## Central metabolites in fibroblasts from a circadian clock mutant mouse versus control

The circadian clock is a network of transcriptional regulators that sets daily rhythms in gene expression and metabolism, including glucose handling. Fibroblasts from a clock mutant mouse and from control mice were compared with a targeted panel of central carbon and energy metabolites. The exact clock gene that is altered is not specified.

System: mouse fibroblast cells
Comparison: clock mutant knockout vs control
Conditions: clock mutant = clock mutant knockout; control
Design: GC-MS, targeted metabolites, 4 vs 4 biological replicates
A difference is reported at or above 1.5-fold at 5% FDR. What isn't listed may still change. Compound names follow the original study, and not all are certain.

Of 15 compounds tested, 6 were higher and none lower in “clock mutant” than in “control”.

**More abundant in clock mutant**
Fructose 1,6-bisphosphate; 9.1-fold, q=0.0002
Glucose 6-phosphate or Fructose 6-phosphate; 5.3-fold, q=0.04
AMP; 2.8-fold, q=0.004
Citric acid or Isocitric acid; 2.5-fold, q=3e-06
Acetyl-CoA; 1.6-fold, q=0.002

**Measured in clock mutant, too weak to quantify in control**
NADH; 4/4 replicates

The rises concentrate in upper glycolysis: fructose 1,6-bisphosphate and the hexose phosphates go up most, with citrate or isocitrate and acetyl-CoA also higher. AMP is higher as well, and NADH is detected only in the mutant cells.